Protein kinase MCK1 (MCK1) in Saccharomyces cerevisiae [P21965]

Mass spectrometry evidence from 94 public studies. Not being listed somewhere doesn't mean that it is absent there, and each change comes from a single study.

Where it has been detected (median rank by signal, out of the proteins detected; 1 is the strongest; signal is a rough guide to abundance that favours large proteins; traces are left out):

• cultured cells  no. 650 of 3000 (84 studies, middle half 550 to 770)
• meiotic cells  no. 670 of 2600 (1 study)
• colonies  no. 810 of 2500 (1 study)

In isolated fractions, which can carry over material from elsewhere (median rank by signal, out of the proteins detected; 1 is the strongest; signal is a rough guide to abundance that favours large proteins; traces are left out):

• cultured cells, crude membranes  no. 410 of 3500 (1 study)
• cultured cells, carbonate-washed membranes  no. 430 of 2900 (1 study)
• cultured cells, 78,000 g pellet  no. 440 of 2800 (1 study)
• cultured cells, 24,000 g pellet  no. 500 of 3400 (1 study)
• cultured cells, 12,000 g pellet  no. 620 of 3600 (1 study)
• cultured cells, soluble fraction  no. 600 of 2700 (3 studies, 520 to 770)
• cultured cells, mitochondria  no. 780 of 3500 (2 studies, 480 to 1100)
• cultured cells, insoluble fraction  no. 730 of 3000 (2 studies, 640 to 820)
• cultured cells, 1,000 g pellet  no. 860 of 3900 (1 study)
• cultured cells, nucleus  no. 810 of 3400 (2 studies, 730 to 900)
• cultured cells, 6,000 g pellet  no. 900 of 4000 (1 study)
• cultured cells, chromatin  no. 1100 of 4300 (2 studies, 760 to 1400)
• cultured cells, 3,000 g pellet  no. 1000 of 3900 (1 study)

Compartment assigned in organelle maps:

• cytosol  yeast cells

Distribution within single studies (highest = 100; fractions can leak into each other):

• fractions of cultured cells: carbonate-washed membranes 100, crude membranes 93, whole 61, ER membranes, Rtn1 immunoisolation 40
• fractions of cultured cells: 24,000 g pellet 100, 78,000 g pellet 92, 12,000 g pellet 86, 1,000 g pellet 81, down to cytosol 43

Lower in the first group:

• NatA knockout vs wild type, both grown on glycerol, in BY4741 yeast cells: 2× (n=3)
• prior heat shock vs no heat shock, 1 h glucose starvation, in haploid Saccharomyces cerevisiae cells grown in SCD medium: 1.6× (n=4)

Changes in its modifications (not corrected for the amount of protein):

• S202 phosphorylation (P21965): 8 days of starvation vs exponential growth, both untreated, in Saccharomyces cerevisiae cells grown in SD medium: quantified only in day 8 untreated (n=3)
• S24 phosphorylation (P21965): 8 days of starvation vs exponential growth, both untreated, in Saccharomyces cerevisiae cells grown in SD medium: 4× higher (n=3)
• S24 phosphorylation (P21965): starvation vs exponential growth, in Saccharomyces cerevisiae BY4741 cells: 1.7× higher (n=2)
• T3 phosphorylation (P21965): rapamycin for 1 h vs untreated, in npr1 deletion cells, in Saccharomyces cerevisiae cells grown in synthetic dextrose complete medium: 1.5× lower (n=3)
• Y199 phosphorylation (P21965): 8 days of starvation vs exponential growth, both untreated, in Saccharomyces cerevisiae cells grown in SD medium: 19× higher (n=3)
• Y199 phosphorylation (P21965): starvation vs exponential growth, in Saccharomyces cerevisiae BY4741 cells: 3.6× higher (n=2)